Title: CTHT_0043460 (Large ribosomal subunit protein uL6m) in Chaetomium thermophilum

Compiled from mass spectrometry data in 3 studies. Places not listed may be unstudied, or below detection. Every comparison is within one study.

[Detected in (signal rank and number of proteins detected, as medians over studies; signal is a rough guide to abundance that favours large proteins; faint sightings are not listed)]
* cultured cells  no. 1200 of 5000 (1 study)
* mycelium  no. 1800 of 3700 (1 study)

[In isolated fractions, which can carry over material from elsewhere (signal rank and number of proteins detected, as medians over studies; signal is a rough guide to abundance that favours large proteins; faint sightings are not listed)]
* cultured cells, high-molecular-weight SEC fractions  no. 780 of 3000 (1 study)